Title: him-4, EGF-like domain-containing protein, Caenorhabditis elegans

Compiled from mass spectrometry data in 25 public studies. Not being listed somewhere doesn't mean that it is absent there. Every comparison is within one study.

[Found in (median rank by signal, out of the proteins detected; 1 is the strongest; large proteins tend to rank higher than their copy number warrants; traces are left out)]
gonad [rank 360 of 2500 (1 study)]
young adult [rank 560 of 4900 (3 studies, 61 to 720)]
whole animal [rank 600 of 4700 (4 studies, 450 to 680)]
whole body [rank 640 of 4700 (7 studies, 240 to 1800)]
larva [rank 720 of 3300 (1 study)]
adult worm [rank 570 of 2100 (1 study)]
whole organism [rank 880 of 3800 (7 studies, 270 to 2100)]
dauer larva [rank 860 of 3100 (1 study)]

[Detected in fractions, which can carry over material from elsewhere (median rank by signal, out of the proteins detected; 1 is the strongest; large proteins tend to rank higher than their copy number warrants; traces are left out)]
whole-animal lysate, soluble fraction [rank 310 of 4000 (1 study)]
whole animal, insoluble fraction [rank 960 of 3900 (1 study)]

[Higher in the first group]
adult day 10 vs adult day 1, in single whole adult Caenorhabditis elegans worms: 2.2x (n=10)
adult day 5 vs adult day 1, in single whole adult Caenorhabditis elegans worms: 1.9x (n=11)
day 5 vs day 1 of adulthood, wild type, in whole adult C. elegans worms: 1.6x (n=4)
day 15 vs day 1 of adulthood, wild type, in whole adult C. elegans worms: 1.9x (n=4)
adult day 12 vs adult day 2, both control RNAi, in whole adult Caenorhabditis elegans worms fed E. coli HT115: 2x (n=5)

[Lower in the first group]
mobility class C vs mobility class A, in single whole aged Caenorhabditis elegans worms: 2x (n=10)
mobility class C vs mobility class B, in single whole aged Caenorhabditis elegans worms: 1.9x (n=10)
added Sip1 vs no added chaperone, in insoluble fraction of lysate from non-synchronized hsp-17 deletion Caenorhabditis elegans heated at 37 °C: 5.7x (n=4)

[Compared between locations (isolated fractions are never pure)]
gonad vs intestine, single-worm tissue, in Caenorhabditis elegans: 8.2x higher (n=6)
gonad vs intestine, tissue pooled from five worms, in Caenorhabditis elegans: 7.2x higher (n=4)
gonad vs intestine, in Caenorhabditis elegans: 120x higher (n=3)